== LOC100380669 (Myosin-9 isoform X1), Salmo salar ==

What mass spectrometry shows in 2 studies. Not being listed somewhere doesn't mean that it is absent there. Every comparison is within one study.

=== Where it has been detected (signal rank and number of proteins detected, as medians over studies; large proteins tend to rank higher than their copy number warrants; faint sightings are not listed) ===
  skin mucus	no. 69 of 860 (1 study)
  pituitary gland	no. 3000 of 9400 (1 study)
  cerebellum	no. 4300 of 9300 (1 study)
  telencephalon	no. 5400 of 9700 (1 study)
  medulla oblongata	no. 6300 of 9100 (1 study)